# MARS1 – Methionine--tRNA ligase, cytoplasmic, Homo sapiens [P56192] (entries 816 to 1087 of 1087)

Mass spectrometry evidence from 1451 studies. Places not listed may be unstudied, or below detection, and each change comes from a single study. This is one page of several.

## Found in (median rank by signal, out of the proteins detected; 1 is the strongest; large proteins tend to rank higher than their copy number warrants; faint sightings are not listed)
intracellular in epithelial cells (Pseudomonas aeruginosa with Homo sapiens) [#2900 of 4200 (1 study)]

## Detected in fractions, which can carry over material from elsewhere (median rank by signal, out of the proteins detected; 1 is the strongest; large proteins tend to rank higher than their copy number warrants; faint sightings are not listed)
primary NK cells, extracellular vesicles [#31 of 1700 (1 study)]
HEK293 cells, polysome fractions 9-10 [#90 of 2900 (1 study)]
substantia nigra pars compacta, neuromelanin granules [#76 of 1200 (1 study)]
K562 cells, NP-40-soluble fraction [#180 of 5400 (1 study)]
iPSC-derived cortical neurons, insoluble fraction [#150 of 3200 (1 study)]
MIHA cells, extracellular vesicles [#110 of 1800 (1 study)]
MDA-MB-231 cells, sheddome supernatant [#140 of 2100 (1 study)]
retinal pigment epithelium, mitochondria-enriched fraction [#210 of 4100 (1 study)]
fibroblasts, cytosol [#250 of 6100 (1 study)]
RPMI 8226 cells, cell surface [#180 of 2900 (2 studies, 160 to 200)]
fibroblasts, cytosol (Homo sapiens with Murine respirovirus) [#250 of 5900 (1 study)]
L363 cells, cell surface [#180 of 3000 (1 study)]
HEK293T cells, FUS droplets [#180 of 2400 (1 study)]
HEK293 cells, cytosol [#230 of 3500 (1 study)]
HCT116 cells, cytoplasm [#220 of 3000 (2 studies, 160 to 280)]
virions (Zaire ebolavirus with Homo sapiens) [#240 of 3300 (1 study)]
HEK293 cells, polysome fractions 11-20 [#210 of 2300 (1 study)]
angular gyrus, sarkosyl-insoluble fraction [#400 of 7500 (1 study)]
HEK293 cells, soluble fraction [#310 of 4300 (1 study)]
NGP cells, plasma membrane [#360 of 5500 (1 study)]
K562 cells, lysosomal insoluble fraction [#310 of 3600 (1 study)]
J82 cells, extracellular matrix [#110 of 430 (1 study)]
SHEP21N cells, membranes [#300 of 3200 (1 study)]
pancreatic cancer cell lines, cell surface [#320 of 3600 (1 study)]
T128 cells, cell surface [#290 of 2800 (1 study)]
KOPN-8 cells, cell surface [#260 of 2100 (1 study)]
ARH-77 cells, cell surface [#280 of 2500 (1 study)]
iPSC-derived cardiac fibroblast matrix, decellularized extracellular matrix [#470 of 5700 (1 study)]
HEK293F cells, sucrose cushion pellet [#280 of 2000 (1 study)]
blood plasma, extracellular vesicles [#200 of 930 (1 study)]
NCI-H358 cells in decellularized lung scaffold, extracellular matrix extract (Homo sapiens with Rattus norvegicus) [#350 of 3000 (1 study)]
RT4 cells, amyloid fraction [#240 of 1300 (1 study)]
BV-173 cells, cell surface [#330 of 2500 (1 study)]
C-33 A cells, cytoplasm [#320 of 2300 (1 study)]
DiFi cells, extracellular nanoparticles [#240 of 1300 (1 study)]
MM.1S cells, cell surface [#360 of 2900 (1 study)]
HEK293T cells, extracellular vesicles [#310 of 2100 (3 studies, 290 to 860)]
Huh7 cells, cytoplasm [#520 of 5700 (1 study)]
HT-1197 cells, amyloid fraction [#260 of 1500 (1 study)]
BEL-1 cells, cell surface [#330 of 2300 (1 study)]
HEK293F cells, cytosol [#370 of 2900 (1 study)]
HEK293F cells, cytoplasm [#530 of 5700 (1 study)]
HEK293T cells, microsomes [#560 of 6400 (1 study)]
foreskin fibroblasts, cytoplasm [#540 of 5900 (1 study)]
MDA-MB-231 cells, culture medium [#380 of 2800 (2 studies, 320 to 430)]
LAPC-4 cells, extracellular vesicles [#530 of 5600 (1 study)]
breast cancer bone metastatic cells, Dact1 condensates [#240 of 1100 (1 study)]
fetal cortex cerebroids, insoluble extracellular matrix fraction [#370 of 2500 (1 study)]
MIA PaCa-2 cells, membranes [#360 of 2300 (1 study)]
lung cancer cell lines, culture medium [#490 of 4100 (1 study)]
BLaER1 cells, chromatin [#530 of 4800 (1 study)]
MT-2 cells, culture medium (Homo sapiens with human T-lymphotropic virus 1) [#220 of 830 (1 study)]
BxPC-3 cells, extracellular vesicles (Homo sapiens with Rattus norvegicus) [#240 of 960 (1 study)]
MEG-01 cells, secretome [#380 of 2300 (1 study)]
AMO-1 cells, cell surface [#400 of 2600 (3 studies, 220 to 490)]
LNCaP cells, extracellular vesicles [#490 of 3800 (1 study)]
plasma cells, cell surface [#470 of 3500 (1 study)]
EBV B lymphoblastoid cells, cell surface [#420 of 2700 (1 study)]
keratinocytes, integrin adhesion complexes [#320 of 1500 (1 study)]
IMR-90 cells, insoluble fraction [#710 of 7300 (1 study)]
AGS cells, extracellular vesicles (Homo sapiens with Helicobacter pylori) [#340 of 1600 (1 study)]
colorectal cancer cell lines, culture medium [#560 of 4100 (1 study)]
MOLM-13 cells, mitochondria [#400 of 2100 (1 study)]
K562 cells, extracellular vesicles [#370 of 1700 (2 studies, 170 to 570)]
HepG2 cells, mitochondria [#360 of 1700 (1 study)]
Jurkat cells, extracellular vesicles [#580 of 4100 (2 studies, 500 to 650)]
vascular smooth muscle cells, extracellular vesicles [#580 of 3900 (1 study)]
engineered vascular tissue, ECM-enriched extract (guanidine) [#830 of 7800 (1 study)]
KE-37 cells, centrosomes [#520 of 3000 (1 study)]
cancer-associated fibroblasts, culture medium [#610 of 4100 (1 study)]
pancreatic cancer cell lines, culture medium [#620 of 4100 (1 study)]
KM12L4a cells, culture medium [#500 of 2700 (1 study)]
H1299 cells, nuclear inclusions [#560 of 3300 (1 study)]
cerebral cortex, microvessels [#750 of 6100 (1 study)]
AGS cells, extracellular vesicles [#370 of 1400 (1 study)]
TOM-1 cells, cell surface [#470 of 2300 (1 study)]
PC-3 cells, membranes [#660 of 4600 (1 study)]
pancreatic cancer cell lines, nucleus [#520 of 2800 (1 study)]
SH-SY5Y cells, mitochondria [#530 of 3000 (1 study)]
SUP-B15 cells, cell surface [#480 of 2300 (1 study)]
Expi293F cells, extracellular vesicles [#530 of 2900 (1 study)]
P493-6 cells, membranes [#520 of 2700 (1 study)]
NCI-H358 tumoroids, extracellular matrix extract [#500 of 2500 (1 study)]
REH cells, cell surface [#490 of 2300 (1 study)]
fibroblasts, organelles (Homo sapiens with Murine respirovirus) [#860 of 6700 (1 study)]
MCF-7 cells, extracellular vesicles [#510 of 2300 (2 studies, 490 to 520)]
fetal cortex cerebroids, soluble ECM fraction [#560 of 2800 (1 study)]
MOLM-14 cells, extracellular vesicles [#560 of 2800 (1 study)]
fibroblasts, organelles [#860 of 6700 (1 study)]
RS4;11 cells, cell surface [#550 of 2600 (1 study)]
HEK293 cells, chromatin [#710 of 4500 (1 study)]
SW480 cells, extracellular vesicles [#480 of 2000 (1 study)]
HBEC34-KT cells, culture medium [#760 of 5000 (1 study)]
Huh7 cells, culture medium [#410 of 1400 (1 study)]
brain microvascular endothelial cells, extracellular vesicles [#430 of 1500 (1 study)]
kidney organoids, cellular fraction [#700 of 4100 (1 study)]
A549 cells, culture medium [#410 of 1400 (1 study)]
MDA-MB-468 cells, culture medium [#540 of 2400 (1 study)]
HEK293T cells, REEP5-positive ER membrane vesicles [#680 of 3700 (1 study)]
AC16 cells, extracellular vesicles [#510 of 2000 (1 study)]
naive pluripotent stem cells, chromatin [#860 of 5600 (1 study)]
rhabdomyosarcoma cells, membranes [#760 of 4500 (1 study)]
HEK293F cells, microsomes [#680 of 3500 (1 study)]
breast fibroblasts, extracellular vesicles [#490 of 1900 (1 study)]
HF-TERT fibroblasts, cell surface (Homo sapiens with human cytomegalovirus) [#480 of 1700 (1 study)]
BEAS-2B cells, cytoplasm [#710 of 3800 (1 study)]
NCCIT cells, membranes [#670 of 3400 (1 study)]
HL-60 cells, nucleus [#460 of 1600 (2 studies, 380 to 540)]
COLO 205 cells, extracellular vesicles [#540 of 2100 (1 study)]
LoVo cells, extracellular vesicles [#530 of 2000 (1 study)]
trophectoderm stem cells, nanovesicles [#540 of 2100 (1 study)]
SEM cells, cell surface [#580 of 2400 (1 study)]
brain white matter, myelin [#810 of 4600 (1 study)]
MDA-MB-231 cells, cytosol [#790 of 4200 (1 study)]
RPE1 cells, DNA-protein cross-links [#580 of 2200 (1 study)]
HEK293 cells, mitochondria [#900 of 5200 (4 studies, 440 to 1200)]
SK-N-BE(2)-C cells, plasma membrane [#890 of 4900 (1 study)]
PC-3 cells, extracellular vesicles [#760 of 3600 (1 study)]
kidney organoids, extracellular matrix [#760 of 3500 (1 study)]
virions (Human betaherpesvirus 5 with Homo sapiens) [#610 of 2300 (2 studies, 460 to 760)]
fetal cortex cerebroids, cellular CHAPS-soluble fraction [#680 of 2700 (1 study)]
PANC-1 cells, extracellular vesicles [#660 of 2500 (1 study)]
HCT116 cells, membranes [#730 of 3100 (2 studies, 490 to 980)]
HEK293 cells, exported nanoparticle-condensate complexes [#680 of 2500 (1 study)]
HEK293 cells, Sarkosyl-soluble fraction [#780 of 3300 (1 study)]
lung adenocarcinoma cell lines, membranes [#640 of 2200 (1 study)]
HEK293 cells, nucleoplasm [#880 of 4000 (1 study)]
angular gyrus, Sarkosyl-soluble fraction [#890 of 4000 (1 study)]
metastatic melanoma tissue, extracellular vesicles [#1100 of 6000 (1 study)]
neuroblastoma xenograft, plasma membrane [#930 of 4400 (1 study)]
iPSC-derived astrocytes, culture medium [#790 of 3100 (1 study)]
MDS-L cells, nucleus [#690 of 2400 (1 study)]
cerebral cortex, synaptoneurosomes [#1000 of 5400 (1 study)]
HNSCC cell lines, culture medium [#790 of 3000 (1 study)]
engineered vascular tissue, soluble extract [#1300 of 8100 (1 study)]
HCT116 cells, nucleus [#870 of 3500 (1 study)]
16HBE14o- cells, microvesicles [#910 of 3800 (1 study)]
bronchial epithelial cells, mucus [#930 of 4000 (1 study)]
NB-EBC1 cells, plasma membrane [#1100 of 5000 (1 study)]
HEK293T cells, lysosomes [#820 of 2700 (1 study)]
N/TERT keratinocytes, cell surface [#830 of 2800 (1 study)]
K562 cells, lysosomes [#980 of 3700 (1 study)]
nasal epithelial cells, mucus [#1000 of 4000 (1 study)]
liver, microsomes [#1000 of 3800 (1 study)]
NLF cells, plasma membrane [#1100 of 4300 (1 study)]
NBL-S cells, plasma membrane [#1200 of 4800 (1 study)]
spinal cord, synaptoneurosomes [#1400 of 5500 (1 study)]
16HBE14o- cells, microvesicles (Homo sapiens with Mycobacteroides abscessus) [#1300 of 4500 (1 study)]
fibroblasts, nucleus (Homo sapiens with Murine respirovirus) [#1700 of 6600 (1 study)]
fibroblasts, nucleus [#1700 of 6600 (1 study)]
glioblastoma cells, mitochondria-associated membranes [#2000 of 7500 (1 study)]
IMR-90 cells, soluble fraction [#2000 of 7100 (1 study)]
A549 cells, early endosomes (Homo sapiens with Influenza A virus) [#2100 of 7400 (1 study)]

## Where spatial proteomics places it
cytosol [U2OS cells, THP-1 cells]
cytoplasm [MRC-5 cells, HCT116 cells]
proteasome [A549 cells]

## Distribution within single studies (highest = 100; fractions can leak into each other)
MDA-MB-468 cells 100, MDA-MB-231 cells 82, BT-549 cells 75, MDA-MB-453 cells 75, down to HCC1599 cells 55
induced pluripotent stem cells 100, cortical neurons 44, neural progenitor cells 27
liver sinusoidal endothelial cells 100, hepatic stellate cells 84, hepatocytes 43, Kupffer cells 29
Caki-2 cells 100, ECRF24 cells 94, Caki-1 cells 74, ACHN cells 69, down to A-498 cells 33
KOPN-8 cells cell surface 100, BV-173 cells cell surface 82, EBV B lymphoblastoid cells cell surface 73, BEL-1 cells cell surface 70, down to RS4;11 cells cell surface 39
HL-60 cells 100, HEL92.1.7 cells 87, NB4 cells 72, PLB-985 cells 70, down to U-937 cells 37
TT cells 100, COR-L24 cells 86, KYSE-270 cells 56, SU.86.86 cells 28
SK-BR-3 cells membranes 100, PNT2 cells membranes 45, Caco-2 cells membranes 29
LPS141 cells 100, K562 cells 40, A431 cells 24, SK-MEL-147 cells 23, down to NCI-H1975 cells 14
PANC-1 cells 100, Panc 10.05 cells 91, HPAC cells 88, SW1990 cells 80, down to MIA PaCa-2 cells 57
NCI-H23 cells culture medium 100, NCI-H1437 cells culture medium 65, NCI-H1975 cells culture medium 40
PANC-1 cells 100, PANC-1 and stellate cell co-culture 73, pancreatic stellate cells 13
bone marrow reticulocytes 100, reticulocytes 15
fractions of neural stem cells: cytosol 100, whole 92, nucleus 33
fractions of MDA-MB-231 cells: small extracellular vesicles 100, blebbisomes 31, motile vesicles 26, large extracellular vesicles 15

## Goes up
PeS-9 (4 µM, 48 h) vs DMSO vehicle, in human 22Rv1 prostate cancer cells: 1.7x (n=3)
adrenocortical tumour vs normal adrenal tissue, in adrenal gland tissue from children: 1.5x (n=32)
EBV infection (2 days) vs uninfected, in primary B cells isolated from human peripheral blood and cultured: 1.4x (n=3)
EBV infection (4 days) vs uninfected, in primary B cells isolated from human peripheral blood and cultured: 1.3x (n=3)
bone marrow (immature) reticulocytes vs circulating reticulocytes, in human bone marrow reticulocytes vs human circulating reticulocytes isolated from peripheral blood: 5.3x (n=4)
SARS-CoV-2 infection (24 h) vs mock, in human Calu-3 cells: 1.3x (n=3)
48 h after BCR stimulation vs before stimulation, in primary chronic lymphocytic leukemia B cells from peripheral blood of patients, cultured ex vivo: 1.9x (n=6)
96 h after BCR stimulation vs before stimulation, in primary chronic lymphocytic leukemia B cells from peripheral blood of patients, cultured ex vivo: 2.3x (n=6)
colon tumour vs non-tumour mucosa, in extracellular vesicles isolated from the interstitium of human colon tissue: 2.2x (n=10)
colorectal adenocarcinoma vs matched benign colonic mucosa, in colorectal adenocarcinoma tissue of colorectal cancer patients vs colonic mucosa of colorectal cancer patients: 1.6x (n=15)
Barrett's esophagus vs normal esophagus, in esophageal biopsies from humans: 1.6x (n=5)
HNF4A DNA-binding domain deletion vs wild type, at day 16, in immature hepatocytes (day 16 of differentiation) derived from human embryonic stem cells: 1.5x (n=4)
25 µM mitragynine (24 h) vs DMSO vehicle, in human HT-29 colorectal adenocarcinoma cells: 1.6x (n=5)
iPSC 201B7 vs parental dermal fibroblasts, in human induced pluripotent stem cells 201B7 vs human dermal fibroblasts HDF1388 in culture: 1.9x (n=3)
TNFα and IL-1β stimulation (14 days) vs unstimulated, in small extracellular vesicles from the supernatant of human iPSC-derived astrocytes: 1.8x (n=5)
differentiation day 4 (96 h) vs proliferating myoblasts (day -1), in immortalized human KM155C25 skeletal muscle satellite cells: 1.3x (n=3)
day 18 vs day 0 of neuronal induction, 3D culture, in human ReNcell neural stem cells differentiated into neurons: 1.3x (n=2)
7 days after wounding vs 1 day after wounding, in full-thickness skin biopsies from leg wounds of healthy older adults: 1.3x (n=14)
PRDX6 knockout vs wild type, in human SNU475 hepatocarcinoma cells: 1.6x (n=4)
chronic vs acute stimulation at day 8, in in vitro stimulated primary human T cells: 1.7x (n=3)
100 mM ethanol for 48 h vs untreated, in human VL-17A cells (HepG2 derivative overexpressing alcohol dehydrogenase and CYP2E1): 1.5x (n=5)

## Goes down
gemcitabine (20 nM, 24 h) vs untreated, in human A375 melanoma cells: 1.5x (n=3)
HIV-1 and SARS-CoV-2 co-infection vs mock, in primary human brain astrocytes cultured from healthy cortical tissue: 1.4x (n=3)
ARDS vs healthy control, in sorted CD14++CD16- classical blood monocytes of adults: 2.2x (n=4)
c9+FTLD-TDP vs healthy control, in brain tissue from human donors: 2.2x (n=10)
cortical organoids (IDMA medium) vs undifferentiated iPSCs, in 10-week cortical organoids differentiated from human induced pluripotent stem cells vs human induced pluripotent stem cells (UCLiOO017-A-1 line): 2.1x (n=3)
cortical organoids (BrainPhys medium) vs undifferentiated iPSCs, in 10-week cortical organoids differentiated from human induced pluripotent stem cells vs human induced pluripotent stem cells (UCLiOO017-A-1 line): 1.8x (n=3)
embryoid bodies vs iPSCs, in embryoid bodies differentiated from human hi12 iPSCs vs human hi12 induced pluripotent stem cells: 1.3x (n=3)
embryoid body differentiation vs undifferentiated stem cells, in embryoid bodies differentiated from human HS980 embryonic stem cells vs human HS980 embryonic stem cells: 1.3x (n=3)
eosinophilic esophagitis vs healthy control, in esophageal epithelial biopsies from adults: 1.8x (n=10)
neoplastic parenchyma vs histologically healthy acinar parenchyma, in microdissected parenchymal regions of pancreas from pancreatic ductal adenocarcinoma patients: 2x (n=9)
day 12 of hepatogenic differentiation vs day 0 undifferentiated, in human induced pluripotent stem cells undergoing hepatogenic differentiation: 2.2x (n=4)
day 12 of HC3X differentiation vs day 0 undifferentiated, in human induced pluripotent stem cells undergoing hepatogenic differentiation: 2.5x (n=4)
day 20 of HC3X differentiation vs day 0 undifferentiated, in human induced pluripotent stem cells undergoing hepatogenic differentiation: 2.3x (n=4)
induced hepatocytes vs iPSCs, both control, in induced hepatocytes differentiated from human iPSCs in culture vs human induced pluripotent stem cells: 2.2x (n=5)
Ngn2-induced neurons (18 days) vs hiPSCs, in human hiPSC-derived Ngn2-induced neurons vs human hiPSCs: 1.7x (n=2)
day 8 vs day 0 of neuronal differentiation, in H9 human embryonic stem cells differentiating into induced neurons by NGN2 induction: 1.3x (n=2)
9 days of differentiation vs undifferentiated iPSCs, in human iPSC-derived NGN2-induced glial-free excitatory neurons (igNeurons) differentiated from iPSCs: 1.9x (n=3)
day 40 neurons vs undifferentiated iPSCs, in human iPSC-derived NGN2-induced glial-free excitatory neurons (igNeurons) differentiated from iPSCs: 1.6x (n=3)
pro-fibrotic conditions (no bFGF, higher seeding density) vs control (bFGF), in decellularized extracellular matrix deposited by iPSC-derived cardiac fibroblasts: 2.3x (n=3)
day 17 of differentiation vs day 0, in human induced pluripotent stem cells differentiated into keratinocytes in culture: 1.5x (n=5)
day 7 of differentiation vs day 0 iPSCs, in human Ff-I01 iPSCs differentiated into hepatocyte-like cells in 2D culture: 1.9x (n=3)
day 9 of differentiation vs day 0 iPSCs, in human Ff-I01 iPSCs differentiated into hepatocyte-like cells in 2D culture: 1.9x (n=3)
day 11 of differentiation vs day 0 iPSCs, in human Ff-I01 iPSCs differentiated into hepatocyte-like cells in 2D culture: 2.1x (n=3)
day 13 of differentiation vs day 0 iPSCs, in human Ff-I01 iPSCs differentiated into hepatocyte-like cells in 2D culture: 2.3x (n=3); this study has 2 more such comparisons
hepatocellular carcinoma vs intrahepatic cholangiocarcinoma on normal liver, in fresh-frozen tumour tissue from patients with liver or bile duct cancers: 1.9x (n=6)
CL1-5 cell line vs CL1-0 cell line, in membrane proteins from human lung adenocarcinoma cell lines: 3.1x (n=3)
neural progenitor cells vs pluripotent stem cells, in neural progenitor cells differentiated from human induced pluripotent stem cells vs human induced pluripotent stem cells: 3.7x (n=6)
day 21 neural stem cells vs day 0 iPSCs, in 3D neural stem cell spheroids derived from human SBAD2 iPSCs by neural induction vs human SBAD2 induced pluripotent stem cells: 1.7x (n=5)
day 120 vs day 40 in hSYN1::dTomato+ neurons, in hSYN1::dTomato-positive cells FACS-sorted from telencephalic organoids grown from human H9 dual reporter stem cells: 1.4x (n=3)
pancreatoblastoma vs normal, in formalin-fixed paraffin-embedded pancreas tissue from people: 1.7x (n=9)
pancreatic ductal adenocarcinoma vs normal, in formalin-fixed paraffin-embedded pancreas tissue from people: 2.3x (n=9)
500 nM brequinar (7 days) vs DMSO, in human PaTu-8902 pancreatic cancer cells: 1.8x (n=3)
5 uM brequinar (7 days) vs DMSO, in human PaTu-8902 pancreatic cancer cells: 1.6x (n=3)
FT671 vs DMSO, undifferentiated, in human SH-SY5Y neuroblastoma cells: 1.6x (n=3)
oxaliplatin vs untreated, both with OGT knockdown, in human SW620 colorectal cancer cells: 1.6x (n=3)
TNF plus cycloheximide (24 h) vs before treatment, in culture supernatant of human THP-1 cells: 5.9x (n=4)
H2O2 (60 min) vs untreated, in chromatin fraction of human U2OS cells: 1.6x (n=4)
reconditioning with whole blood vs decellularized, in tissue-engineered human veins: 1.4x (n=15)

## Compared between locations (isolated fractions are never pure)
embryonal carcinoma cells vs foreskin fibroblasts, in Homo sapiens: 1.5x higher (n=3)
density fraction 4 (endo-lysosomal-enriched EVs) vs fraction 1 (plasma membrane-enriched EVs), in extracellular vesicles isolated by density gradient from postmortem brain tissue of individuals with Alzheimer's disease: 1.7x higher (n=8)
nucleus vs cytosol, resting cells, in Homo sapiens CD4+ T cells: 3.3x lower (n=3)
membrane/organelle fraction vs cytosol, resting cells, in Homo sapiens CD4+ T cells: 3x lower (n=3)
supermeres vs extracellular vesicle pellet, 2D culture, in conditioned medium of human DiFi colorectal cancer cells: 34x lower (n=3)
exomeres vs extracellular vesicle pellet, 3D culture, in conditioned medium of human DiFi colorectal cancer cells: 4.3x lower (n=3)
supermeres vs extracellular vesicle pellet, 3D culture, in conditioned medium of human DiFi colorectal cancer cells: quantified only in EV pellet 3D (n=3)
embryonic stem cells vs foreskin fibroblasts, in Homo sapiens: 1.7x higher (n=3)
fibroblasts vs embryonic stem cells, in Homo sapiens: 2x lower (n=3)
fibroblasts vs iPSCs, in Homo sapiens: 1.5x lower (n=3)
foreskin fibroblasts vs H9 embryonic stem cells, in Homo sapiens: 1.3x lower (n=3)
foreskin fibroblasts vs HS980 embryonic stem cells, in Homo sapiens: 1.3x lower (n=3)
nuclear vs cytoplasmic fraction, mock-infected, in Homo sapiens foreskin fibroblasts: 2.6x lower (n=3)
plasma membrane vs crude membrane in hCMEC/D3 cells, in Homo sapiens hCMEC/D3 cells: 1.7x lower (n=3)
nuclear fraction vs cytoplasmic fraction, in Homo sapiens HEK293F cells: 3.2x lower (n=4)
microsomes vs cell lysate, in human HEK293T cells expressing cleavable epitope-tagged REEP5: 1.5x higher (n=3)
hepatic stellate cells vs hepatocytes, in Homo sapiens: 2.1x higher (n=3)
HLE cells vs PH5CH hepatocytes, in Homo sapiens: 1.6x higher (n=3)
neurites vs somata, wild-type ZNF804A, in Homo sapiens iPSC-derived cortical neurons: 1.6x lower (n=5)
KURAMOCHI vs OVSAHO cells, in Homo sapiens: 1.5x lower (n=6)
liver sinusoidal endothelial cells vs hepatocytes, in Homo sapiens: 2.4x higher (n=3)
low-density vs normal-density neutrophils, both from G-CSF-treated donors, in Homo sapiens: 2.2x higher (n=6)
MoVes vs small EVs, in extracellular vesicles from human MDA-MB-231 breast cancer cells: 3.7x lower (n=3)
monocytes vs CD8+ T cells, in Homo sapiens: 1.7x higher (n=4)
extracellular vesicle fraction vs soluble factor fraction, in serum-free conditioned medium of human MRC5 lung fibroblasts: 7.7x higher (n=5)
nucleus vs whole cell input, in human neural stem cells: 2.7x lower (n=4)
nucleus vs cytosol, in human neural stem cells: 3.1x lower (n=4)
stroma vs tumor epithelium, in Homo sapiens: 2.7x lower (n=15)
SCC-25 cells vs HSC-6 cells, in Homo sapiens: 2.2x lower (n=3)
small extracellular vesicles vs cell lysate, in human SW480 colorectal cancer cells: 4.7x lower (n=3)
large extracellular vesicles vs cell lysate, in human SW480 colorectal cancer cells: 2.5x lower (n=3)
small membrane-bound remnants vs cell lysate, in human SW480 colorectal cancer cells: 2.2x higher (n=3)
small extracellular vesicles vs cell lysate, in human SW620 colorectal cancer cells: 44x lower (n=3)
large extracellular vesicles vs cell lysate, in human SW620 colorectal cancer cells: 3.4x lower (n=3)
small membrane-bound remnants vs cell lysate, in human SW620 colorectal cancer cells: 2.3x higher (n=3)
fibroblast-like synoviocytes vs mesenchymal stromal cells, in Homo sapiens: 1.6x lower (n=5)

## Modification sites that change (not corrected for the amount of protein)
K375 acetylation (P56192): HDAC3 knockout with catalytically inactive HDAC3 vs wild type, in human HAP1 cells: 1.4x lower (n=3)
K420 acetylation (P56192): HDAC3 knockout with catalytically inactive HDAC3 vs wild type, in human HAP1 cells: 1.6x lower (n=3)
T824 phosphorylation (P56192): MRTX1257 (72 h) vs DMSO, in human NCI-H358 lung cancer cells: 1.8x lower (n=4)
T824 phosphorylation (P56192): calcium ionophore-derived EVs (30 min) vs PBS, in human HMEC-1 microvascular endothelial cells: 1.9x higher (n=3)
T824 phosphorylation (P56192): 8 days vs 0 min of differentiation, in human pluripotent stem cells differentiating into cerebral organoids: 1.6x lower (n=4)